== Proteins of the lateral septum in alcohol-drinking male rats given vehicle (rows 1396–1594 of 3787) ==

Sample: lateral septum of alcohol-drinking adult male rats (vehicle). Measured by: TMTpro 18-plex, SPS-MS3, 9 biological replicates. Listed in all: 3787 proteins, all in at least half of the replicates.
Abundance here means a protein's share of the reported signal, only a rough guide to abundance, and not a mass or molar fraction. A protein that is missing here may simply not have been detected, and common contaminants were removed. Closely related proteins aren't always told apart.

gene	description	amount (%)
Stat3	Signal transducer and activator of transcription 3	0.018
Rmdn1	Regulator of microtubule dynamics protein 1	0.018
Lgals1	Galectin-1	0.018
Rps5	Small ribosomal subunit protein uS7	0.018
Ttr	Transthyretin	0.018
Slc25a10	Mitochondrial dicarboxylate carrier	0.018
Plcd1	1-phosphatidylinositol 4,5-bisphosphate phosphodiesterase delta-1	0.018
Vps26a	Vacuolar protein sorting-associated protein 26A	0.018
Il1rap	Interleukin-1 receptor accessory protein	0.018
H1-5	Histone H1.5	0.018
Arsb	Arylsulfatase B	0.018
Gfpt1	Glutamine--fructose-6-phosphate aminotransferase [isomerizing] 1	0.018
Oga	Protein O-GlcNAcase	0.018
Usp15	Ubiquitin carboxyl-terminal hydrolase 15	0.018
Slc24a2	Sodium/potassium/calcium exchanger 2	0.018
Bcr	Breakpoint cluster region protein	0.018
Ablim2	Actin-binding LIM protein 2	0.018
Tpt1	Translationally-controlled tumor protein	0.018
Dnal1	Dynein axonemal light chain 1	0.018
Pepd	Xaa-Pro dipeptidase	0.018
Itpa	Inosine triphosphate pyrophosphatase	0.018
Syt5	Synaptotagmin-5	0.018
Rab28	Ras-related protein Rab-28	0.018
Gsk3b	Glycogen synthase kinase-3 beta	0.018
Ak3	GTP:AMP phosphotransferase AK3, mitochondrial	0.018
Aip	AH receptor-interacting protein	0.018
Tomm40	Mitochondrial import receptor subunit TOM40 homolog	0.018
Slc44a1	Choline transporter-like protein 1	0.018
Coq7	NADPH-dependent 3-demethoxyubiquinone 3-hydroxylase, mitochondrial	0.018
Pbxip1	Pre-B-cell leukemia transcription factor-interacting protein 1	0.017
Gpt	Alanine aminotransferase 1	0.017
Grk2	Beta-adrenergic receptor kinase 1	0.017
Ncs1	Neuronal calcium sensor 1	0.017
Bnip1	Vesicle transport protein SEC20	0.017
Msrb2	Methionine-R-sulfoxide reductase B2, mitochondrial	0.017
Chm	Rab proteins geranylgeranyltransferase component A 1	0.017
Gpx1	Glutathione peroxidase 1	0.017
Tecr	Very-long-chain enoyl-CoA reductase	0.017
Slc38a3	Sodium-coupled neutral amino acid transporter 3	0.017
Hapln2	Hyaluronan and proteoglycan link protein 2	0.017
Cpd	Carboxypeptidase D	0.017
Erap1	Endoplasmic reticulum aminopeptidase 1	0.017
Phactr1	Phosphatase and actin regulator 1	0.017
Tars2	Threonine--tRNA ligase, mitochondrial	0.017
Vti1a	Vesicle transport through interaction with t-SNAREs homolog 1A	0.017
Fahd2a	Oxaloacetate tautomerase Fahd2a, mitochondrial	0.017
Kyat1	Kynurenine--oxoglutarate transaminase 1	0.017
Luzp1	Leucine zipper protein 1	0.017
Stmn3	Stathmin-3	0.017
Fnta	Protein farnesyltransferase/geranylgeranyltransferase type-1 subunit alpha	0.017
Vps33a	Vacuolar protein sorting-associated protein 33A	0.017
Dnajb11	DnaJ homolog subfamily B member 11	0.017
Mogs	Mannosyl-oligosaccharide glucosidase	0.017
Ap3m2	AP-3 complex subunit mu-2	0.017
Cox5a	Cytochrome c oxidase subunit 5A, mitochondrial	0.017
Wasl	Actin nucleation-promoting factor WASL	0.017
Nolc1	Nucleolar and coiled-body phosphoprotein 1	0.017
Rnf123	E3 ubiquitin-protein ligase RNF123	0.017
Rbp1	Retinol-binding protein 1	0.017
Lypla2	Acyl-protein thioesterase 2	0.017
Rab21	Ras-related protein Rab-21	0.017
Esd	S-formylglutathione hydrolase	0.017
Serpinh1	Serpin H1	0.017
Tomm40l	Mitochondrial import receptor subunit TOM40B	0.017
Dgka	Diacylglycerol kinase alpha	0.017
Prkg2	cGMP-dependent protein kinase 2	0.017
Bmerb1	bMERB domain-containing protein 1	0.017
Mt-nd5	NADH-ubiquinone oxidoreductase chain 5	0.017
Parp1	Poly [ADP-ribose] polymerase 1	0.017
Pex5l	PEX5-related protein	0.017
Kif5a	Kinesin heavy chain isoform 5A	0.017
Arfgap3	ADP-ribosylation factor GTPase-activating protein 3	0.017
Pgrmc2	Membrane-associated progesterone receptor component 2	0.017
Ralgapb	Ral GTPase-activating protein subunit beta	0.017
Oxsr1	Serine/threonine-protein kinase OSR1	0.017
Cntfr	Ciliary neurotrophic factor receptor subunit alpha	0.017
Scarb2	Lysosome membrane protein 2	0.017
Gsr	Glutathione reductase	0.017
Gria3	Glutamate receptor 3	0.017
Begain	Brain-enriched guanylate kinase-associated protein	0.017
Cstb	Cystatin-B	0.017
Dync1i1	Cytoplasmic dynein 1 intermediate chain 1	0.017
Gsta6	Glutathione S-transferase A6	0.017
Dlgap4	Disks large-associated protein 4	0.017
Eloc	Elongin-C	0.017
Ica1	Islet cell autoantigen 1	0.017
Hnrnpa3	Heterogeneous nuclear ribonucleoprotein A3	0.017
Slc25a1	Tricarboxylate transport protein, mitochondrial	0.017
Arf6	ADP-ribosylation factor 6	0.016
Rgs7	Regulator of G-protein signaling 7	0.016
Bzw2	eIF5-mimic protein 1	0.016
Setd3	Actin-histidine N-methyltransferase	0.016
Slc25a13	Electrogenic aspartate/glutamate antiporter SLC25A13, mitochondrial	0.016
Rab34	Ras-related protein Rab-34	0.016
Trim46	Tripartite motif-containing protein 46	0.016
Ptbp2	Polypyrimidine tract-binding protein 2	0.016
Cpne1	Copine-1	0.016
Adgrb1	Adhesion G protein-coupled receptor B1	0.016
Cacna1e	Voltage-dependent R-type calcium channel subunit alpha-1E	0.016
Mpi	Mannose-6-phosphate isomerase	0.016
Cd151	CD151 antigen	0.016
Psmb1	Proteasome subunit beta type-1	0.016
Armcx3	Armadillo repeat-containing X-linked protein 3	0.016
Dlgap2	Disks large-associated protein 2	0.016
Cpt1c	Palmitoyl thioesterase CPT1C	0.016
Pgp	Glycerol-3-phosphate phosphatase	0.016
Tkfc	Triokinase/FMN cyclase	0.016
Usp19	Ubiquitin carboxyl-terminal hydrolase 19	0.016
Cacnb1	Voltage-dependent L-type calcium channel subunit beta-1	0.016
Arfip1	Arfaptin-1	0.016
Ppp2r2a	Serine/threonine-protein phosphatase 2A 55 kDa regulatory subunit B alpha isoform	0.016
Golga2	Golgin subfamily A member 2	0.016
Slc25a18	Mitochondrial glutamate carrier 2	0.016
Rasa3	Ras GTPase-activating protein 3	0.016
Abcf1	ATP-binding cassette sub-family F member 1	0.016
Snx27	Sorting nexin-27	0.016
Rpl8	Large ribosomal subunit protein uL2	0.016
Cnbp	CCHC-type zinc finger nucleic acid binding protein	0.016
Rpl35a	Large ribosomal subunit protein eL33	0.016
Ermp1	Endoplasmic reticulum metallopeptidase 1	0.016
Naa35	N-alpha-acetyltransferase 35, NatC auxiliary subunit	0.016
Tcea1	Transcription elongation factor A protein 1	0.016
Coq9	Ubiquinone biosynthesis protein COQ9, mitochondrial	0.016
Agt	Angiotensinogen	0.016
Tbcel	Tubulin-specific chaperone cofactor E-like protein	0.016
Khdrbs1	KH domain-containing, RNA-binding, signal transduction-associated protein 1	0.016
Acaa2	3-ketoacyl-CoA thiolase, mitochondrial	0.016
Synrg	Synergin gamma	0.016
Zng1	Zinc-regulated GTPase metalloprotein activator 1	0.016
Ppif	Peptidyl-prolyl cis-trans isomerase F, mitochondrial	0.016
Timm9	Mitochondrial import inner membrane translocase subunit Tim9	0.016
Iah1	Isoamyl acetate-hydrolyzing esterase 1 homolog	0.016
Ptpn1	Tyrosine-protein phosphatase non-receptor type 1	0.016
Cpq	Carboxypeptidase Q	0.016
Pdp1	[Pyruvate dehydrogenase [acetyl-transferring]]-phosphatase 1, mitochondrial	0.016
Nenf	Neudesin	0.016
Wbp2	WW domain-binding protein 2	0.016
Psmd9	26S proteasome non-ATPase regulatory subunit 9	0.016
Ccdc47	PAT complex subunit CCDC47	0.016
Prps1	Ribose-phosphate pyrophosphokinase 1	0.016
Taok2	Serine/threonine-protein kinase TAO2	0.016
Atp5if1	ATPase inhibitor, mitochondrial	0.016
Aplp2	Amyloid beta precursor like protein 2	0.016
Stx7	Syntaxin-7	0.016
Prxl2a	Peroxiredoxin-like 2A	0.016
Spon1	Spondin-1	0.016
Camkk2	Calcium/calmodulin-dependent protein kinase kinase 2	0.016
Fabp7	Fatty acid-binding protein, brain	0.016
Cyb5b	Cytochrome b5 type B	0.016
Cnn1	Calponin-1	0.016
Rps13	Small ribosomal subunit protein uS15	0.015
Gnaq	Guanine nucleotide-binding protein G(q) subunit alpha	0.015
Sh3glb1	Endophilin-B1	0.015
Neo1	Neogenin	0.015
Ak2	Adenylate kinase 2, mitochondrial	0.015
Clpb	Mitochondrial disaggregase	0.015
Cmbl	Carboxymethylenebutenolidase homolog	0.015
Mvk	Mevalonate kinase	0.015
Chid1	Chitinase domain-containing protein 1	0.015
Fxr1	RNA-binding protein FXR1	0.015
Arhgef28	Rho guanine nucleotide exchange factor 28	0.015
Pgap1	GPI inositol-deacylase	0.015
Rbm4b	RNA-binding protein 4B	0.015
Ppt1	Palmitoyl-protein thioesterase 1	0.015
Snx3	Sorting nexin-3	0.015
Atp9b	Probable phospholipid-transporting ATPase IIB	0.015
Arpc5	Actin-related protein 2/3 complex subunit 5	0.015
Arcn1	Coatomer subunit delta	0.015
Asah1	Acid ceramidase	0.015
Sdc4	Syndecan-4	0.015
Emb	Embigin	0.015
Rab9a	Ras-related protein Rab-9A	0.015
Crbn	Protein cereblon	0.015
Eml5	Echinoderm microtubule-associated protein-like 5	0.015
Pik3ca	Phosphatidylinositol 4,5-bisphosphate 3-kinase catalytic subunit alpha isoform	0.015
Tsnax	Translin-associated protein X	0.015
Rims2	Regulating synaptic membrane exocytosis protein 2	0.015
Atp6v1f	V-type proton ATPase subunit F	0.015
Rilpl1	RILP-like protein 1	0.015
Alad	Delta-aminolevulinic acid dehydratase	0.015
Pi4k2a	Phosphatidylinositol 4-kinase type 2-alpha	0.015
Herc4	Probable E3 ubiquitin-protein ligase HERC4	0.015
Ttc19	Tetratricopeptide repeat protein 19, mitochondrial	0.015
Get3	ATPase Get3	0.015
Dock9	Dedicator of cytokinesis protein 9	0.015
Abcb1	ATP-dependent translocase ABCB1	0.015
Ago2	Protein argonaute-2	0.015
Arl1	ADP-ribosylation factor-like protein 1	0.015
Slc14a1	Urea transporter 1	0.015
Gabrb2	Gamma-aminobutyric acid receptor subunit beta-2	0.015
Gsk3a	Glycogen synthase kinase-3 alpha	0.015
Grid1	Glutamate receptor ionotropic, delta-1	0.015
Grip1	Glutamate receptor-interacting protein 1	0.015
Slc8a3	Sodium/calcium exchanger 3	0.015
Rida	2-iminobutanoate/2-iminopropanoate deaminase	0.015
Ptbp1	Polypyrimidine tract-binding protein 1	0.015
Rps17	Small ribosomal subunit protein eS17	0.015
Pycr3	Pyrroline-5-carboxylate reductase 3	0.015
Ppip5k1	Inositol hexakisphosphate and diphosphoinositol-pentakisphosphate kinase 1	0.015